## LOC_Os03g41510 (Oxidoreductase, aldo/keto reductase family protein, expressed), Oryza sativa

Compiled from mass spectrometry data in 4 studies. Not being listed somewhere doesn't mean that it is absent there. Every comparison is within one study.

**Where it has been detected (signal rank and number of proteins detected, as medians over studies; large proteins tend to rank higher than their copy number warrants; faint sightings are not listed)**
• leaf: no. 350 of 2900 (3 studies, 270 to 830)
• shoot (Oryza sativa with Rhizoctonia solani): no. 1000 of 4300 (1 study)
• shoot: no. 1100 of 4300 (1 study)
• leaf (Oryza sativa with Magnaporthe oryzae): no. 860 of 2300 (1 study)